**Proteome of IL-33-activated lung group 2 innate lymphoid cells from Red5-Cre mice [1-295 of 6506]**

Group 2 innate lymphoid cells (ILC2) were sort-purified from the lungs of mice carrying the Il5-driven Red5 Cre allele after IL-33 treatment, which activates and expands these cells. ILC2 are tissue-resident lymphocytes that produce type 2 cytokines such as IL-5 and IL-13 and take part in defence against helminths. These Cre-only mice are the controls for ILC2-specific deletion of amino acid transporters.

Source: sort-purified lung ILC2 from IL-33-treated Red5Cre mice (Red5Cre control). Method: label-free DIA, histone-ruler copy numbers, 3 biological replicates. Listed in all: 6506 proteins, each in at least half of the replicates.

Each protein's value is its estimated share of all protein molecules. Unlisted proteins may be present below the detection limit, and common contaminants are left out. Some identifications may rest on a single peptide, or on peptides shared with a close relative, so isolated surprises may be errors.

  H4c1 (Histone H4)  4.2%
  Hist2h2aa1 (Histone H2A type 2-A)  3.6%
  Hist1h2bp (Histone H2B type 1-P)  1.9%
  H1-3 (Histone H1.3)  1.7%
  Actb (Actin, cytoplasmic 1)  0.97%
  Pfn1 (Profilin-1)  0.65%
  Ppia (Peptidyl-prolyl cis-trans isomerase A)  0.58%
  H1-5 (Histone H1.5)  0.47%
  Lgals1 (Galectin-1)  0.46%
  Cfl1 (Cofilin-1)  0.4%
  Vim (Vimentin)  0.36%
  Rps27a (Ubiquitin-ribosomal protein eS31 fusion protein)  0.28%
  Lcp1 (Plastin-2)  0.25%
  H1-4 (Histone H1.4)  0.24%
  Eef1a1 (Elongation factor 1-alpha 1)  0.23%
  Tuba1a (Tubulin alpha-1A chain)  0.22%
  H1-2 (Histone H1.2)  0.22%
  Gapdh (Glyceraldehyde-3-phosphate dehydrogenase)  0.22%
  Tagln2 (Transgelin-2)  0.2%
  Tubb4b (Tubulin beta-4B chain)  0.19%
  Hspa8 (Heat shock cognate 71 kDa protein)  0.15%
  Nme2 (Nucleoside diphosphate kinase B)  0.15%
  Ldha (L-lactate dehydrogenase A chain)  0.14%
  H1-1 (Histone H1.1)  0.14%
  Pkm (Pyruvate kinase PKM)  0.13%
  Atp5f1b (ATP synthase F(1) complex catalytic subunit beta, mitochondrial)  0.12%
  Cotl1 (Coactosin-like protein)  0.11%
  Arg1 (Arginase-1)  0.11%
  Eif5a (Eukaryotic translation initiation factor 5A-1)  0.11%
  Eno1 (Alpha-enolase)  0.1%
  Hnrnpa2b1 (Heterogeneous nuclear ribonucleoproteins A2/B1)  0.1%
  Mdh2 (Malate dehydrogenase, mitochondrial)  0.1%
  Slc25a5 (ADP/ATP translocase 2)  0.095%
  Hmgb2 (High mobility group protein B2)  0.094%
  Ywhab (14-3-3 protein beta/alpha)  0.094%
  Pdia3 (Protein disulfide-isomerase A3)  0.094%
  H3-5/H3-3a (Histone H3.3C)  0.093%
  Rps3 (Small ribosomal subunit protein uS3)  0.093%
  Ywhaz (14-3-3 protein zeta/delta)  0.092%
  S100a4 (Protein S100-A4)  0.089%
  Hsp90ab1 (Heat shock protein HSP 90-beta)  0.089%
  Coro1a (Coronin-1A)  0.089%
  H2az1/H2az2 (Histone H2A.Z)  0.088%
  Anxa2 (Annexin A2)  0.086%
  Prdx1 (Peroxiredoxin-1)  0.084%
  Rplp2 (Large ribosomal subunit protein P2)  0.083%
  Anxa6 (Annexin A6)  0.083%
  Hspe1 (10 kDa heat shock protein, mitochondrial)  0.082%
  Txn (Thioredoxin)  0.082%
  Arhgdia (Rho GDP-dissociation inhibitor 1)  0.081%
  Actbl2 (Beta-actin-like protein 2)  0.08%
  Hmgb1 (High mobility group protein B1)  0.077%
  Pgk1 (Phosphoglycerate kinase 1)  0.074%
  Ran (GTP-binding nuclear protein Ran)  0.073%
  Rps16 (Small ribosomal subunit protein uS9)  0.071%
  Arhgdib (Rho GDP-dissociation inhibitor 2)  0.069%
  Atp5f1a (ATP synthase F(1) complex subunit alpha, mitochondrial)  0.069%
  Hnrnpa3 (Heterogeneous nuclear ribonucleoprotein A3)  0.062%
  Clic1 (Chloride intracellular channel protein 1)  0.062%
  Rpl30 (Large ribosomal subunit protein eL30)  0.062%
  Hba (Hemoglobin subunit alpha)  0.062%
  Myl12b (Myosin regulatory light chain 12B)  0.062%
  Myl6 (Myosin light polypeptide 6)  0.061%
  Eef2 (Elongation factor 2)  0.06%
  Rps13 (Small ribosomal subunit protein uS15)  0.06%
  Rps7 (Small ribosomal subunit protein eS7)  0.06%
  Rpl27 (Large ribosomal subunit protein eL27)  0.06%
  Arpc4 (Actin-related protein 2/3 complex subunit 4)  0.059%
  Ptma (Prothymosin alpha)  0.059%
  Rpsa (Small ribosomal subunit protein uS2)  0.058%
  Sh3bgrl3 (SH3 domain-binding glutamic acid-rich-like protein 3)  0.058%
  Rack1 (Small ribosomal subunit protein RACK1)  0.057%
  Hnrnpk (Heterogeneous nuclear ribonucleoprotein K)  0.055%
  Rps4x (Small ribosomal subunit protein eS4)  0.055%
  Ppib (Peptidyl-prolyl cis-trans isomerase B)  0.055%
  Actr3 (Actin-related protein 3)  0.054%
  Rpl12 (Large ribosomal subunit protein uL11)  0.054%
  Sod1 (Superoxide dismutase [Cu-Zn])  0.054%
  Myh9 (Myosin-9)  0.053%
  Arf1 (ADP-ribosylation factor 1)  0.052%
  Rps10 (Small ribosomal subunit protein eS10)  0.052%
  H2ac21 (Histone H2A type 2-B)  0.051%
  Lmnb1 (Lamin-B1)  0.05%
  Hspd1 (60 kDa heat shock protein, mitochondrial)  0.05%
  Tmsb4x (Thymosin beta-4)  0.049%
  Rps28 (Small ribosomal subunit protein eS28)  0.049%
  Npm1 (Nucleophosmin)  0.048%
  Rps8 (Small ribosomal subunit protein eS8)  0.048%
  Macroh2a1 (Core histone macro-H2A.1)  0.048%
  Hspa5 (Endoplasmic reticulum chaperone BiP)  0.047%
  Rpl22 (Large ribosomal subunit protein eL22)  0.046%
  Rpl27a (Large ribosomal subunit protein uL15)  0.046%
  Actg1 (Actin, cytoplasmic 2)  0.046%
  Cycs (Cytochrome c, somatic)  0.046%
  Snrpd3 (Small nuclear ribonucleoprotein Sm D3)  0.045%
  Ncl (Nucleolin)  0.045%
  Rps25 (Small ribosomal subunit protein eS25)  0.045%
  Snrpd1 (Small nuclear ribonucleoprotein Sm D1)  0.044%
  Mif (Macrophage migration inhibitory factor)  0.044%
  Fau (Ubiquitin-like FUBI-ribosomal protein eS30 fusion protein)  0.044%
  Cox6b1 (Cytochrome c oxidase subunit 6B1)  0.044%
  Rpl38 (Large ribosomal subunit protein eL38)  0.042%
  Rps18 (Small ribosomal subunit protein uS13)  0.042%
  Psme1 (Proteasome activator complex subunit 1)  0.042%
  Apmap (Adipocyte plasma membrane-associated protein)  0.042%
  Rps15a (Small ribosomal subunit protein uS8)  0.042%
  Rps12 (Small ribosomal subunit protein eS12)  0.041%
  Tkt (Transketolase)  0.041%
  Cap1 (Adenylyl cyclase-associated protein 1)  0.041%
  Eif4a1 (Eukaryotic initiation factor 4A-I)  0.041%
  Tubb5 (Tubulin beta-5 chain)  0.04%
  Tpi1 (Triosephosphate isomerase)  0.04%
  Nme1 (Nucleoside diphosphate kinase A)  0.04%
  Rpl23 (Large ribosomal subunit protein uL14)  0.04%
  Arpc2 (Actin-related protein 2/3 complex subunit 2)  0.039%
  Ywhae (14-3-3 protein epsilon)  0.039%
  Calr (Calreticulin)  0.039%
  Capzb (F-actin-capping protein subunit beta)  0.039%
  Rplp0 (Large ribosomal subunit protein uL10)  0.038%
  Lsp1 (Lymphocyte-specific protein 1)  0.038%
  Vcp (Transitional endoplasmic reticulum ATPase)  0.038%
  Aldoa (Fructose-bisphosphate aldolase A)  0.038%
  Rps21 (Small ribosomal subunit protein eS21)  0.038%
  Rps19 (Small ribosomal subunit protein eS19)  0.038%
  Anp32a (Acidic leucine-rich nuclear phosphoprotein 32 family member A)  0.038%
  Rpl23a (Large ribosomal subunit protein uL23)  0.036%
  Rps17 (Small ribosomal subunit protein eS17)  0.036%
  Pebp1 (Phosphatidylethanolamine-binding protein 1)  0.036%
  Tmpo (Lamina-associated polypeptide 2, isoforms beta/delta/epsilon/gamma)  0.036%
  Hnrnpu (Heterogeneous nuclear ribonucleoprotein U)  0.035%
  Prdx2 (Peroxiredoxin-2)  0.035%
  Actr2 (Actin-related protein 2)  0.035%
  Rap1b (Ras-related protein Rap-1b)  0.035%
  Prdx6 (Peroxiredoxin-6)  0.034%
  Cbx3 (Chromobox protein homolog 3)  0.034%
  Capza1 (F-actin-capping protein subunit alpha-1)  0.034%
  Hnrnpa1 (Heterogeneous nuclear ribonucleoprotein A1)  0.034%
  Rpl7a (Large ribosomal subunit protein eL8)  0.034%
  Cdc42 (Cell division control protein 42 homolog)  0.033%
  Cox4i1 (Cytochrome c oxidase subunit 4 isoform 1, mitochondrial)  0.033%
  Srsf1 (Serine/arginine-rich splicing factor 1)  0.033%
  Stmn1 (Stathmin)  0.033%
  Hnrnpc (Heterogeneous nuclear ribonucleoproteins C1/C2)  0.032%
  Mdh1 (Malate dehydrogenase, cytoplasmic)  0.032%
  Rpl6 (Large ribosomal subunit protein eL6)  0.032%
  Rpl9 (Large ribosomal subunit protein uL6)  0.032%
  Crip1 (Cysteine-rich protein 1)  0.032%
  Arpc5 (Actin-related protein 2/3 complex subunit 5)  0.031%
  Rps9 (Small ribosomal subunit protein uS4)  0.031%
  Rps3a (Small ribosomal subunit protein eS1)  0.031%
  Sub1 (Activated RNA polymerase II transcriptional coactivator p15)  0.03%
  Rpl14 (Large ribosomal subunit protein eL14)  0.03%
  Erh (Enhancer of rudimentary homolog)  0.03%
  Rdx (Radixin)  0.03%
  Gstp1 (Glutathione S-transferase P 1)  0.03%
  Hsp90aa1 (Heat shock protein HSP 90-alpha)  0.029%
  Gdi2 (Rab GDP dissociation inhibitor beta)  0.029%
  Rps20 (Small ribosomal subunit protein uS10)  0.029%
  Pycard (Apoptosis-associated speck-like protein containing a CARD)  0.029%
  Set (Protein SET)  0.029%
  Rps14 (Small ribosomal subunit protein uS11)  0.029%
  Tpm3 (Tropomyosin alpha-3 chain)  0.029%
  Rps2 (Small ribosomal subunit protein uS5)  0.029%
  H2ac15 (Histone H2A type 1-K)  0.029%
  Pgam1 (Phosphoglycerate mutase 1)  0.028%
  Vdac1 (Non-selective voltage-gated ion channel VDAC1)  0.028%
  Ddx39a (ATP-dependent RNA helicase DDX39A)  0.028%
  Rpl4 (Large ribosomal subunit protein uL4)  0.028%
  Arpc1b (Actin-related protein 2/3 complex subunit 1B)  0.027%
  Rps11 (Small ribosomal subunit protein uS17)  0.027%
  Vdac2 (Non-selective voltage-gated ion channel VDAC2)  0.027%
  Tuba4a (Tubulin alpha-4A chain)  0.027%
  Eef1g (Elongation factor 1-gamma)  0.027%
  Ndufa4 (Cytochrome c oxidase subunit NDUFA4)  0.027%
  Got2 (Aspartate aminotransferase, mitochondrial)  0.027%
  Hnrnpf (Heterogeneous nuclear ribonucleoprotein F)  0.027%
  Rps6 (Small ribosomal subunit protein eS6)  0.027%
  Ube2l3 (Ubiquitin-conjugating enzyme E2 L3)  0.027%
  Snrpe (Small nuclear ribonucleoprotein E)  0.026%
  Snrpd2 (Small nuclear ribonucleoprotein Sm D2)  0.026%
  Ptbp1 (Polypyrimidine tract-binding protein 1)  0.026%
  H2-D1 (H-2 class I histocompatibility antigen, D-B alpha chain)  0.026%
  Snrpb (Small nuclear ribonucleoprotein-associated protein B)  0.026%
  Alb (Albumin)  0.026%
  Hnrnpm (Heterogeneous nuclear ribonucleoprotein M)  0.025%
  Anp32b (Acidic leucine-rich nuclear phosphoprotein 32 family member B)  0.025%
  H2-K1 (H-2 class I histocompatibility antigen, K-B alpha chain)  0.025%
  Cct2 (T-complex protein 1 subunit beta)  0.025%
  Eef1b (Elongation factor 1-beta)  0.025%
  Rpl10a (Large ribosomal subunit protein uL1)  0.025%
  Park7 (Parkinson disease protein 7 homolog)  0.025%
  Wdr1 (WD repeat-containing protein 1)  0.025%
  Rac1 (Ras-related C3 botulinum toxin substrate 1)  0.025%
  Tpm1 (Tropomyosin alpha-1 chain)  0.025%
  Rpl13 (Large ribosomal subunit protein eL13)  0.025%
  Tubb2a (Tubulin beta-2A chain)  0.025%
  Glud1 (Glutamate dehydrogenase 1, mitochondrial)  0.024%
  Rpl11 (Large ribosomal subunit protein uL5)  0.024%
  Abracl (Costars family protein ABRACL)  0.024%
  Srsf3 (Serine/arginine-rich splicing factor 3)  0.024%
  Etfb (Electron transfer flavoprotein subunit beta)  0.024%
  Hnrnpab (Heterogeneous nuclear ribonucleoprotein A/B)  0.024%
  Rpl17 (Large ribosomal subunit protein uL22)  0.024%
  Rhoa (Transforming protein RhoA)  0.024%
  Rplp1 (Large ribosomal subunit protein P1)  0.024%
  Msn (Moesin)  0.024%
  Cct8 (T-complex protein 1 subunit theta)  0.023%
  Rps23 (Small ribosomal subunit protein uS12)  0.023%
  Hsp90b1 (Endoplasmin)  0.023%
  Rpl18a (Large ribosomal subunit protein eL20)  0.023%
  Fabp5 (Fatty acid-binding protein 5)  0.023%
  Sh3bgrl (Adapter Sh3bgrl)  0.023%
  Atic (Bifunctional purine biosynthesis protein ATIC)  0.023%
  Coa7 (Cytochrome c oxidase assembly factor 7)  0.022%
  Ube2i (SUMO-conjugating enzyme UBC9)  0.022%
  Dpysl2 (Dihydropyrimidinase-related protein 2)  0.022%
  Rpl24 (Large ribosomal subunit protein eL24)  0.022%
  Atp5mf (ATP synthase F(0) complex subunit f, mitochondrial)  0.022%
  Pcbp2 (Poly(rC)-binding protein 2)  0.022%
  Rps24 (Small ribosomal subunit protein eS24)  0.021%
  Ube2n (Ubiquitin-conjugating enzyme E2 N)  0.021%
  Rpl7 (Large ribosomal subunit protein uL30)  0.021%
  Rpl13a (Large ribosomal subunit protein uL13)  0.021%
  Ak2 (Adenylate kinase 2, mitochondrial)  0.021%
  Atp5mg (ATP synthase F(0) complex subunit g, mitochondrial)  0.02%
  Atp5me (ATP synthase F(0) complex subunit e, mitochondrial)  0.02%
  Ywhaq (14-3-3 protein theta)  0.02%
  Cct3 (T-complex protein 1 subunit gamma)  0.02%
  Psma7 (Proteasome subunit alpha type-7)  0.02%
  Anxa5 (Annexin A5)  0.02%
  Pcna (Proliferating cell nuclear antigen)  0.02%
  Acot7 (Cytosolic acyl coenzyme A thioester hydrolase)  0.02%
  Cct4 (T-complex protein 1 subunit delta)  0.02%
  Slc25a3 (Solute carrier family 25 member 3)  0.02%
  Tcp1 (T-complex protein 1 subunit alpha)  0.019%
  Atp5po (ATP synthase peripheral stalk subunit OSCP, mitochondrial)  0.019%
  Esyt1 (Extended synaptotagmin-1)  0.019%
  Ddx17 (Probable ATP-dependent RNA helicase DDX17)  0.019%
  Atp5pd (ATP synthase peripheral stalk subunit d, mitochondrial)  0.019%
  Pcbp1 (Poly(rC)-binding protein 1)  0.019%
  Rab11b (Ras-related protein Rab-11B)  0.019%
  Uba1 (Ubiquitin-like modifier-activating enzyme 1)  0.019%
  Rpl31 (Large ribosomal subunit protein eL31)  0.019%
  S100a10 (Protein S100-A10)  0.018%
  Serbp1 (SERPINE1 mRNA-binding protein 1)  0.018%
  Ahcy (Adenosylhomocysteinase)  0.018%
  Ppp1cc (Serine/threonine-protein phosphatase PP1-gamma catalytic subunit)  0.018%
  Rab7a (Ras-related protein Rab-7a)  0.018%
  Hnrnpd (Heterogeneous nuclear ribonucleoprotein D0)  0.018%
  Actn4 (Alpha-actinin-4)  0.018%
  Snu13 (NHP2-like protein 1)  0.018%
  Eef1d (Elongation factor 1-delta)  0.018%
  Snrpg (Small nuclear ribonucleoprotein G)  0.018%
  Cs (Citrate synthase, mitochondrial)  0.018%
  Ddx5 (Probable ATP-dependent RNA helicase DDX5)  0.018%
  Psme2 (Proteasome activator complex subunit 2)  0.018%
  P4hb (Protein disulfide-isomerase)  0.018%
  Thy1 (Thy-1 membrane glycoprotein)  0.017%
  Rps15 (Small ribosomal subunit protein uS19)  0.017%
  Arpc3 (Actin-related protein 2/3 complex subunit 3)  0.017%
  Samhd1 (Deoxynucleoside triphosphate triphosphohydrolase SAMHD1)  0.017%
  Tpt1 (Translationally-controlled tumor protein)  0.017%
  Capza2 (F-actin-capping protein subunit alpha-2)  0.017%
  Anp32e (Acidic leucine-rich nuclear phosphoprotein 32 family member E)  0.017%
  Psma5 (Proteasome subunit alpha type-5)  0.017%
  Hnrnpl (Heterogeneous nuclear ribonucleoprotein L)  0.017%
  Glrx (Glutaredoxin-1)  0.017%
  Psma1 (Proteasome subunit alpha type-1)  0.017%
  Rpl18 (Large ribosomal subunit protein eL18)  0.017%
  Aprt (Adenine phosphoribosyltransferase)  0.017%
  Phb1 (Prohibitin 1)  0.017%
  Etfa (Electron transfer flavoprotein subunit alpha, mitochondrial)  0.017%
  Nt5c (5'(3')-deoxyribonucleotidase, cytosolic type)  0.016%
  Fbl (rRNA 2'-O-methyltransferase fibrillarin)  0.016%
  Gnai2 (Guanine nucleotide-binding protein G(i) subunit alpha-2)  0.016%
  Slc25a4 (ADP/ATP translocase 1)  0.016%
  Shmt2 (Serine hydroxymethyltransferase, mitochondrial)  0.016%
  S100a11 (Protein S100-A11)  0.016%
  Rac2 (Ras-related C3 botulinum toxin substrate 2)  0.016%
  Fam107b (Protein FAM107B)  0.016%
  Rps26 (Small ribosomal subunit protein eS26)  0.016%
  Psmb1 (Proteasome subunit beta type-1)  0.016%
  Taldo1 (Transaldolase)  0.016%
  Rps27l (Small ribosomal subunit protein eS27-like)  0.016%
  Cmpk1 (UMP-CMP kinase)  0.016%
  Tardbp (TAR DNA-binding protein 43)  0.016%
  Rcc2 (Protein RCC2)  0.015%
  Eif1 (Eukaryotic translation initiation factor 1)  0.015%
  Rps5 (Small ribosomal subunit protein uS7)  0.015%
  Ppa1 (Inorganic pyrophosphatase)  0.015%
  Hprt1 (Hypoxanthine-guanine phosphoribosyltransferase)  0.015%
  Phb2 (Prohibitin-2)  0.015%
  Iqgap1 (Ras GTPase-activating-like protein IQGAP1)  0.015%
  Gpi (Glucose-6-phosphate isomerase)  0.015%
  Ptges3 (Prostaglandin E synthase 3)  0.015%

Beyond histones, the most abundant proteins are cytoskeletal and leukocyte housekeeping proteins such as beta-actin, profilin-1, cofilin-1, plastin-2 and coronin-1A, together with glycolytic enzymes like GAPDH, lactate dehydrogenase A and pyruvate kinase. Arginase-1, an enzyme typical of lung ILC2, ranks near the top. The cells came from IL-33-treated animals, so this is an activated rather than resting ILC2 proteome. The replicates are technical replicates of cells pooled from two to three mice each, from a single experiment, and are not independent animals.